## GGT7 (Uncharacterized protein) in Gallus gallus

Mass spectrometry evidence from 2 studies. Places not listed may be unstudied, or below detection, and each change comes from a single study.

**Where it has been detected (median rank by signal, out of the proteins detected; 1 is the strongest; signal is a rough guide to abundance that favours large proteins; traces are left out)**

* brain [rank 3700 of 6300 (1 study)]

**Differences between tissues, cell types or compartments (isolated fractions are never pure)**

* migrasomes (collagen) vs cell body, in Gallus gallus embryo cells: 4.3× higher (n=3)
* migrasomes (trypsin) vs cell body, in Gallus gallus embryo cells: 3.5× higher (n=2)